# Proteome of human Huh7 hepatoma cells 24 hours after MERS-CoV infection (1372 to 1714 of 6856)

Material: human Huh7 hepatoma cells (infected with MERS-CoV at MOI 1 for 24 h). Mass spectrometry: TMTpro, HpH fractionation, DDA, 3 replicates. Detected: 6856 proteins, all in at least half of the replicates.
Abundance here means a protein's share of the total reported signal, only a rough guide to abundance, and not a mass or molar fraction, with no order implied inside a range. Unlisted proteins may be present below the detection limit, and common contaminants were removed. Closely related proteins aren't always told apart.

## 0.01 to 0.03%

| symbol | description |
| --- | --- |
| AADAC | Arylacetamide deacetylase |
| AAMP | Angio-associated migratory cell protein |
| AARS2 | Alanine--tRNA ligase, mitochondrial |
| ABHD12 | Lysophosphatidylserine lipase ABHD12 |
| ACBD5 | Acyl-CoA-binding domain-containing protein 5 |
| ACO1 | Cytoplasmic aconitate hydratase |
| ACOX3 | Peroxisomal acyl-coenzyme A oxidase 3 |
| ACTR1A | Alpha-centractin |
| ADSL | Adenylosuccinate lyase |
| ADSS2 | Adenylosuccinate synthetase isozyme 2 |
| AGXT | Alanine--glyoxylate aminotransferase |
| AKAP13 | A-kinase anchor protein 13 |
| AKR1A1 | Aldo-keto reductase family 1 member A1 |
| AKR1C2 | Aldo-keto reductase family 1 member C2 |
| ALG2 | Alpha-1,3/1,6-mannosyltransferase ALG2 |
| AMT | Aminomethyltransferase, mitochondrial |
| ANAPC7 | Anaphase-promoting complex subunit 7 |
| ANLN | Anillin |
| APEH | Acylamino-acid-releasing enzyme |
| ARFGAP1 | ADP-ribosylation factor GTPase-activating protein 1 |
| ARID2 | AT-rich interactive domain-containing protein 2 |
| ASNS | Asparagine synthetase [glutamine-hydrolyzing] |
| ATAD2 | ATPase family AAA domain-containing protein 2 |
| ATAD3B | ATPase family AAA domain-containing protein 3B |
| ATP1B3 | Sodium/potassium-transporting ATPase subunit beta-3 |
| ATP6V0A1 | V-type proton ATPase 116 kDa subunit a 1 |
| ATP6V0D1 | V-type proton ATPase subunit d 1 |
| ATP6V1E1 | V-type proton ATPase subunit E 1 |
| ATP6V1H | V-type proton ATPase subunit H |
| ATP7B | Copper-transporting ATPase 2 |
| ATRX | Transcriptional regulator ATRX |
| ATXN2 | Ataxin-2 |
| BCAM | Basal cell adhesion molecule |
| BCAT2 | Branched-chain-amino-acid aminotransferase, mitochondrial |
| BIN1 | Myc box-dependent-interacting protein 1 |
| BLVRA | Biliverdin reductase A |
| BLVRB | Flavin reductase (NADPH) |
| BPHL | Serine hydrolase BPHL |
| C21orf33 | Glutamine amidotransferase-like class 1 domain-containing protein 3B, mitochondrial |
| C3 | Complement C3 |
| CAMK2D | Calcium/calmodulin-dependent protein kinase type II subunit delta |
| CAPZA1 | F-actin-capping protein subunit alpha-1 |
| CARS1 | Cysteine--tRNA ligase, cytoplasmic |
| CCDC51 | Mitochondrial potassium channel |
| CCDC6 | Coiled-coil domain-containing protein 6 |
| CD63 | CD63 antigen |
| CDK5RAP3 | CDK5 regulatory subunit-associated protein 3 |
| CENPV | Centromere protein V |
| CETN2 | Centrin-2 |
| CHMP4A | Charged multivesicular body protein 4a |
| CIAPIN1 | Anamorsin |
| CIP2A | Protein CIP2A |
| CLASP1 | CLIP-associating protein 1 |
| CLASP2 | CLIP-associating protein 2 |
| CLCC1 | Chloride channel CLIC-like protein 1 |
| CLIP2 | CAP-Gly domain-containing linker protein 2 |
| CLU | Clusterin |
| CNN2 | Calponin-2 |
| CNPY3 | Protein canopy homolog 3 |
| COG2 | Conserved oligomeric Golgi complex subunit 2 |
| COL18A1 | Collagen alpha-1(XVIII) chain |
| COMT | Catechol O-methyltransferase |
| COPE | Coatomer subunit epsilon |
| COX5A | Cytochrome c oxidase subunit 5A, mitochondrial |
| CPOX | Oxygen-dependent coproporphyrinogen-III oxidase, mitochondrial |
| CPT1A | Carnitine O-palmitoyltransferase 1, liver isoform |
| CRAT | Carnitine O-acetyltransferase |
| CSTF3 | Cleavage stimulation factor subunit 3 |
| CTNNBL1 | Beta-catenin-like protein 1 |
| CTPS1 | CTP synthase 1 |
| CUL3 | Cullin-3 |
| CUL4B | Cullin-4B |
| CYB5A | Cytochrome b5 |
| CYP20A1 | Cytochrome P450 20A1 |
| DCXR | L-xylulose reductase |
| DDX10 | Probable ATP-dependent RNA helicase DDX10 |
| DDX41 | Probable ATP-dependent RNA helicase DDX41 |
| DDX50 | ATP-dependent RNA helicase DDX50 |
| DHRS4 | Dehydrogenase/reductase SDR family member 4 |
| DHRS7 | Dehydrogenase/reductase SDR family member 7 |
| DHX37 | Probable ATP-dependent RNA helicase DHX37 |
| DNAJC10 | DnaJ homolog subfamily C member 10 |
| DNAJC19 | Mitochondrial import inner membrane translocase subunit TIM14 |
| DPM1 | Dolichol-phosphate mannosyltransferase subunit 1 |
| DRG1 | Developmentally-regulated GTP-binding protein 1 |
| DUSP9 | Dual specificity protein phosphatase 9 |
| EBP | 3-beta-hydroxysteroid-Delta(8),Delta(7)-isomerase |
| ECI2 | Enoyl-CoA delta isomerase 2 |
| EEF1E1 | Eukaryotic translation elongation factor 1 epsilon-1 |
| EEFSEC | Selenocysteine-specific elongation factor |
| EGFR | Epidermal growth factor receptor |
| EIF2B2 | Translation initiation factor eIF2B subunit beta |
| EIF2B3 | Translation initiation factor eIF2B subunit gamma |
| EIF3M | Eukaryotic translation initiation factor 3 subunit M |
| EIF4G3 | Eukaryotic translation initiation factor 4 gamma 3 |
| ELAC2 | Zinc phosphodiesterase ELAC protein 2 |
| EMC8 | ER membrane protein complex subunit 8 |
| ENPP1 | Ectonucleotide pyrophosphatase/phosphodiesterase family member 1 |
| ENTPD5 | Nucleoside diphosphate phosphatase ENTPD5 |
| EPB41 | Protein 4.1 |
| EPHA2 | Ephrin type-A receptor 2 |
| ERH | Enhancer of rudimentary homolog |
| FABP5 | Fatty acid-binding protein 5 |
| FAM151A | Protein FAM151A |
| FASTKD5 | FAST kinase domain-containing protein 5, mitochondrial |
| FDPS | Farnesyl pyrophosphate synthase |
| FIP1L1 | Pre-mRNA 3'-end-processing factor FIP1 |
| FLII | Protein flightless-1 homolog |
| FNDC3B | Fibronectin type III domain-containing protein 3B |
| GALM | Galactose mutarotase |
| GAPVD1 | GTPase-activating protein and VPS9 domain-containing protein 1 |
| GCC2 | GRIP and coiled-coil domain-containing protein 2 |
| GGH | Gamma-glutamyl hydrolase |
| GLB1 | Beta-galactosidase |
| GLOD4 | Glyoxalase domain-containing protein 4 |
| GLUD2 | Glutamate dehydrogenase 2, mitochondrial |
| GPAA1 | GPI-anchor transamidase component GPAA1 |
| GPT2 | Alanine aminotransferase 2 |
| GRB2 | Growth factor receptor-bound protein 2 |
| GRIPAP1 | GRIP1-associated protein 1 |
| GRSF1 | G-rich sequence factor 1 |
| H2AC25 | Histone H2A type 3 |
| H2AX | Histone H2AX |
| HACD2 | Very-long-chain (3R)-3-hydroxyacyl-CoA dehydratase 2 |
| HARS1 | Histidine--tRNA ligase, cytoplasmic |
| HARS2 | Histidine--tRNA ligase, mitochondrial |
| HBS1L | HBS1-like protein |
| HCCS | Holocytochrome c-type synthase |
| HMGCL | Hydroxymethylglutaryl-CoA lyase, mitochondrial |
| HMOX2 | Heme oxygenase 2 |
| HNMT | Histamine N-methyltransferase |
| HNRNPF | Heterogeneous nuclear ribonucleoprotein F |
| HSPA4L | Heat shock 70 kDa protein 4L |
| HTATSF1 | 17S U2 SnRNP complex component HTATSF1 |
| IDI1 | Isopentenyl-diphosphate Delta-isomerase 1 |
| ILVBL | 2-hydroxyacyl-CoA lyase 2 |
| INTS1 | Integrator complex subunit 1 |
| ITGA1 | Integrin alpha-1 |
| ITGA2 | Integrin alpha-2 |
| JUP | Junction plakoglobin |
| KIF11 | Kinesin-like protein KIF11 |
| KLC1 | Kinesin light chain 1 |
| KPNA6 | Importin subunit alpha-7 |
| LIN28B | Protein lin-28 homolog B |
| LRBA | Lipopolysaccharide-responsive and beige-like anchor protein |
| LRRC40 | Leucine-rich repeat-containing protein 40 |
| LRRFIP1 | Leucine-rich repeat flightless-interacting protein 1 |
| LSM6 | U6 snRNA-associated Sm-like protein LSm6 |
| LUC7L2 | Putative RNA-binding protein Luc7-like 2 |
| LUZP1 | Leucine zipper protein 1 |
| LYPLA2 | Acyl-protein thioesterase 2 |
| MAGOH | Protein mago nashi homolog |
| MAGT1 | Dolichyl-diphosphooligosaccharide--protein glycosyltransferase subunit MAGT1 |
| MAPK1 | Mitogen-activated protein kinase 1 |
| ME1 | NADP-dependent malic enzyme |
| METAP1 | Methionine aminopeptidase 1 |
| MFAP1 | Microfibrillar-associated protein 1 |
| MGME1 | Mitochondrial genome maintenance exonuclease 1 |
| MGST1 | Microsomal glutathione S-transferase 1 |
| MIPEP | Mitochondrial intermediate peptidase |
| MIX23 | Protein MIX23 |
| MON2 | Protein MON2 homolog |
| MORC2 | ATPase MORC2 |
| MRPL46 | Large ribosomal subunit protein mL46 |
| MRPL47 | Large ribosomal subunit protein uL29m |
| MRPS2 | Small ribosomal subunit protein uS2m |
| MRPS23 | Small ribosomal subunit protein mS23 |
| MRPS26 | Small ribosomal subunit protein mS26 |
| MRPS31 | Small ribosomal subunit protein mS31 |
| MRPS34 | Small ribosomal subunit protein mS34 |
| MRPS7 | Small ribosomal subunit protein uS7m |
| MRRF | Ribosome-recycling factor, mitochondrial |
| MT-CO2 | Cytochrome c oxidase subunit 2 |
| MTA1 | Metastasis-associated protein MTA1 |
| MTCH2 | Mitochondrial carrier homolog 2 |
| MTIF2 | Translation initiation factor IF-2, mitochondrial |
| MTPAP | Poly(A) RNA polymerase, mitochondrial |
| MTX1 | Metaxin-1 |
| MVK | Mevalonate kinase |
| MYO1D | Unconventional myosin-Id |
| NAA25 | N-alpha-acetyltransferase 25, NatB auxiliary subunit |
| NAMPT | Nicotinamide phosphoribosyltransferase |
| NAPG | Gamma-soluble NSF attachment protein |
| NBAS | NBAS subunit of NRZ tethering complex |
| NCAPG | Condensin complex subunit 3 |
| NCAPH | Condensin complex subunit 2 |
| NCEH1 | Neutral cholesterol ester hydrolase 1 |
| NCOR1 | Nuclear receptor corepressor 1 |
| NDUFA4 | Cytochrome c oxidase subunit NDUFA4 |
| NDUFA6 | NADH dehydrogenase [ubiquinone] 1 alpha subcomplex subunit 6 |
| NDUFA7 | NADH dehydrogenase [ubiquinone] 1 alpha subcomplex subunit 7 |
| NDUFA9 | NADH dehydrogenase [ubiquinone] 1 alpha subcomplex subunit 9, mitochondrial |
| NDUFAF2 | NADH dehydrogenase [ubiquinone] 1 alpha subcomplex assembly factor 2 |
| NDUFAF4 | NADH dehydrogenase [ubiquinone] 1 alpha subcomplex assembly factor 4 |
| NIT2 | Omega-amidase NIT2 |
| NKRF | NF-kappa-B-repressing factor |
| NME1 | Nucleoside diphosphate kinase A |
| NOC4L | Nucleolar complex protein 4 homolog |
| NOL10 | Nucleolar protein 10 |
| NOL7 | U3 small nucleolar RNA-associated protein NOL7 |
| NPC1 | NPC intracellular cholesterol transporter 1 |
| NSA2 | Ribosome biogenesis protein NSA2 homolog |
| NT5DC2 | 5'-nucleotidase domain-containing protein 2 |
| NUCB1 | Nucleobindin-1 |
| NUP160 | Nuclear pore complex protein Nup160 |
| NUP35 | Nucleoporin NUP35 |
| NUP85 | Nuclear pore complex protein Nup85 |
| NUP88 | Nuclear pore complex protein Nup88 |
| ORC2 | Origin recognition complex subunit 2 |
| OSBPL8 | Oxysterol-binding protein-related protein 8 |
| OXSR1 | Serine/threonine-protein kinase OSR1 |
| PALM2AKAP2 | PALM2-AKAP2 fusion protein |
| PAPSS1 | Bifunctional 3'-phosphoadenosine 5'-phosphosulfate synthase 1 |
| PATL1 | Protein PAT1 homolog 1 |
| PBK | Lymphokine-activated killer T-cell-originated protein kinase |
| PCBD1 | Pterin-4-alpha-carbinolamine dehydratase |
| PCID2 | PCI domain-containing protein 2 |
| PCYT1A | Choline-phosphate cytidylyltransferase A |
| PCYT2 | Ethanolamine-phosphate cytidylyltransferase |
| PFAS | Phosphoribosylformylglycinamidine synthase |
| PGM2 | Phosphopentomutase |
| PGM3 | Phosphoacetylglucosamine mutase |
| PHF5A | PHD finger-like domain-containing protein 5A |
| PHYH | Phytanoyl-CoA dioxygenase, peroxisomal |
| PI4K2A | Phosphatidylinositol 4-kinase type 2-alpha |
| PIGK | GPI-anchor transamidase |
| PIGS | GPI-anchor transamidase component PIGS |
| PLAA | Phospholipase A-2-activating protein |
| PLD1 | Phospholipase D1 |
| PLEKHA5 | Pleckstrin homology domain-containing family A member 5 |
| PMVK | Phosphomevalonate kinase |
| PNP | Purine nucleoside phosphorylase |
| POLA1 | DNA polymerase alpha catalytic subunit |
| POLR1E | DNA-directed RNA polymerase I subunit RPA49 |
| PON2 | Serum paraoxonase/arylesterase 2 |
| PON3 | Serum paraoxonase/lactonase 3 |
| POP1 | Ribonucleases P/MRP protein subunit POP1 |
| PPIH | Peptidyl-prolyl cis-trans isomerase H |
| PPIL1 | Peptidyl-prolyl cis-trans isomerase-like 1 |
| PPP4R1 | Serine/threonine-protein phosphatase 4 regulatory subunit 1 |
| PPP6R2 | Serine/threonine-protein phosphatase 6 regulatory subunit 2 |
| PRPF3 | U4/U6 small nuclear ribonucleoprotein Prp3 |
| PSAP | Prosaposin |
| PSMA4 | Proteasome subunit alpha type-4 |
| PSMA5 | Proteasome subunit alpha type-5 |
| PSMB3 | Proteasome subunit beta type-3 |
| PSMD5 | 26S proteasome non-ATPase regulatory subunit 5 |
| PTPN11 | Tyrosine-protein phosphatase non-receptor type 11 |
| PTPRF | Receptor-type tyrosine-protein phosphatase F |
| PUM3 | Pumilio homolog 3 |
| PUS1 | Pseudouridylate synthase 1 homolog |
| PWP2 | Periodic tryptophan protein 2 homolog |
| PYGL | Glycogen phosphorylase, liver form |
| QDPR | Dihydropteridine reductase |
| QPRT | Nicotinate-nucleotide pyrophosphorylase [carboxylating] |
| RAB13 | Ras-related protein Rab-13 |
| RAB18 | Ras-related protein Rab-18 |
| RAB21 | Ras-related protein Rab-21 |
| RAB5C | Ras-related protein Rab-5C |
| RAB8B | Ras-related protein Rab-8B |
| RAE1 | mRNA export factor RAE1 |
| RBM19 | Probable RNA-binding protein 19 |
| RBM27 | RNA-binding protein 27 |
| REEP5 | Receptor expression-enhancing protein 5 |
| RETSAT | All-trans-retinol 13,14-reductase |
| RFC2 | Replication factor C subunit 2 |
| RNF20 | E3 ubiquitin-protein ligase BRE1A |
| ROCK2 | Rho-associated protein kinase 2 |
| RPAP3 | RNA polymerase II-associated protein 3 |
| RPF2 | Ribosome production factor 2 homolog |
| RPRD1B | Regulation of nuclear pre-mRNA domain-containing protein 1B |
| RPS12 | Small ribosomal subunit protein eS12 |
| RTF1 | RNA polymerase-associated protein RTF1 homolog |
| RTRAF | RNA transcription, translation and transport factor protein |
| SCAF11 | Protein SCAF11 |
| SCAMP3 | Secretory carrier-associated membrane protein 3 |
| SCO1 | Protein SCO1 homolog, mitochondrial |
| SCRIB | Protein scribble homolog |
| SEC13 | Protein SEC13 homolog |
| SEC61B | Protein transport protein Sec61 subunit beta |
| SEH1L | Nucleoporin SEH1 |
| SEL1L | Protein sel-1 homolog 1 |
| SEPTIN11 | Septin-11 |
| SKIC3 | Superkiller complex protein 3 |
| SKIC8 | Superkiller complex protein 8 |
| SLC12A2 | Solute carrier family 12 member 2 |
| SLC25A10 | Mitochondrial dicarboxylate carrier |
| SLC25A15 | Mitochondrial ornithine transporter 1 |
| SMPD4 | Sphingomyelin phosphodiesterase 4 |
| SNU13 | NHP2-like protein 1 |
| SNX1 | Sorting nexin-1 |
| SPEN | Msx2-interacting protein |
| SRFBP1 | Serum response factor-binding protein 1 |
| SRSF5 | Serine/arginine-rich splicing factor 5 |
| ST6GAL1 | Beta-galactoside alpha-2,6-sialyltransferase 1 |
| STRN3 | Striatin-3 |
| SUGT1 | Protein SGT1 homolog |
| SUMO1 | Small ubiquitin-related modifier 1 |
| SUN1 | SUN domain-containing protein 1 |
| SUPV3L1 | ATP-dependent RNA helicase SUPV3L1, mitochondrial |
| TACC1 | Transforming acidic coiled-coil-containing protein 1 |
| TBCE | Tubulin-specific chaperone E |
| TBL2 | Transducin beta-like protein 2 |
| TCAF1 | TRPM8 channel-associated factor 1 |
| TEX10 | Testis-expressed protein 10 |
| TGOLN2 | Trans-Golgi network integral membrane protein 2 |
| THOC5 | THO complex subunit 5 |
| TM9SF1 | Transmembrane 9 superfamily member 1 |
| TMED9 | Transmembrane emp24 domain-containing protein 9 |
| TMEM97 | Sigma intracellular receptor 2 |
| TNPO1 | Transportin-1 |
| TNPO3 | Transportin-3 |
| TOMM34 | Mitochondrial import receptor subunit TOM34 |
| TPD52L2 | Tumor protein D54 |
| TRIM25 | E3 ubiquitin/ISG15 ligase TRIM25 |
| TRUB1 | Pseudouridylate synthase TRUB1 |
| TSN | Translin |
| TTC1 | Tetratricopeptide repeat protein 1 |
| TWF1 | Twinfilin-1 |
| TXNDC12 | Thioredoxin domain-containing protein 12 |
| TXNL1 | Thioredoxin-like protein 1 |
| U2AF1 | Splicing factor U2AF 35 kDa subunit-like protein |
| UBE2M | NEDD8-conjugating enzyme Ubc12 |
| UBE2N | Ubiquitin-conjugating enzyme E2 N |
| UBE2O | (E3-independent) E2 ubiquitin-conjugating enzyme |
| UBE3A | Ubiquitin-protein ligase E3A |
| UFD1 | Ubiquitin recognition factor in ER-associated degradation protein 1 |
| UQCRQ | Cytochrome b-c1 complex subunit 8 |
| USP9X | Ubiquitin carboxyl-terminal hydrolase 9X |
| UTP11 | Probable U3 small nucleolar RNA-associated protein 11 |
| UTP18 | U3 small nucleolar RNA-associated protein 18 homolog |
| VAMP8 | Vesicle-associated membrane protein 8 |
| VAV2 | Guanine nucleotide exchange factor VAV2 |
| VIM | Vimentin |
| WDR12 | Ribosome biogenesis protein WDR12 |
| WDR82 | WD repeat-containing protein 82 |
| XAB2 | Pre-mRNA-splicing factor SYF1 |
| XPNPEP1 | Xaa-Pro aminopeptidase 1 |
| XPOT | Exportin-T |
| YKT6 | Synaptobrevin homolog YKT6 |
| YWHAG | 14-3-3 protein gamma |
| ZC3H11A | Zinc finger CCCH domain-containing protein 11A |
| ZC3H14 | Zinc finger CCCH domain-containing protein 14 |